**Drosophila melanogaster Glg1 – Golgi complex-localized glycoprotein 1, isoform B**

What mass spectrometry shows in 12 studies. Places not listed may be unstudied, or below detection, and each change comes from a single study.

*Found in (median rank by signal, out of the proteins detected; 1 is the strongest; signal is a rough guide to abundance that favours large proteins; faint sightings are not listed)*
midgut — no. 1000 of 2400 (1 study)
embryo — no. 940 of 1600 (1 study)
S2R+ cells — no. 1700 of 4200 (1 study)
prepupa — no. 2500 of 6900 (1 study)
head — no. 2200 of 5300 (3 studies, 2200 to 3100)
larva — no. 2500 of 5100 (2 studies)
testis — no. 3500 of 5700 (1 study)

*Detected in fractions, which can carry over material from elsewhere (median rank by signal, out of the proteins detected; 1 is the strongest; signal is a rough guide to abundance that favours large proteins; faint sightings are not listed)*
Kc167 cells, nucleus — no. 630 of 3600 (1 study)
S2 cells, lipid droplets — no. 680 of 4100 (1 study)

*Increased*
Fl(2)d knockdown vs lacZ control knockdown [Drosophila S2R+ cells]: 1.5-fold (n=4)

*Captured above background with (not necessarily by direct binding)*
Golgi Mgat2-TurboID vs cytosolic V5-TurboID labeling [NeutrAvidin pull-downs of biotinylated proteins from fat body of Drosophila melanogaster larvae 6 h after wing imaginal disc ablation]: 590-fold (n=3)
ER BirA*G3-ER vs cytosolic V5-TurboID labeling [NeutrAvidin pull-downs of biotinylated proteins from fat body of Drosophila melanogaster larvae 6 h after wing imaginal disc ablation]: 4.3-fold (n=3)
Golgi Mgat2-TurboID vs cytosolic V5-TurboID labeling [NeutrAvidin pull-downs of biotinylated proteins from fat body of Drosophila melanogaster larvae 0 h after wing imaginal disc ablation]: quantified only in Golgi Mgat2-TurboID (n=3)
ER BirA*G3-ER vs cytosolic V5-TurboID labeling [NeutrAvidin pull-downs of biotinylated proteins from fat body of Drosophila melanogaster larvae 0 h after wing imaginal disc ablation]: quantified only in ER BirA*G3 (n=3); this study has 3 more such comparisons